**RPS23, Ribosomal protein S23 in Chlorocebus sabaeus [A0A0D9RQZ1]**

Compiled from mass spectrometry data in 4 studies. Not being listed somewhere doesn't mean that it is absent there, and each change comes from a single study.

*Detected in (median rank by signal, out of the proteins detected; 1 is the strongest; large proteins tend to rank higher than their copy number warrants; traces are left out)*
• COS-7 cells  no. 91 of 7900 (1 study)
• Vero E6 cells (Chlorocebus sabaeus with Severe acute respiratory syndrome coronavirus 2)  no. 700 of 4400 (3 studies, 270 to 1200)
• Vero E6 cells  no. 1100 of 5100 (2 studies, 820 to 1300)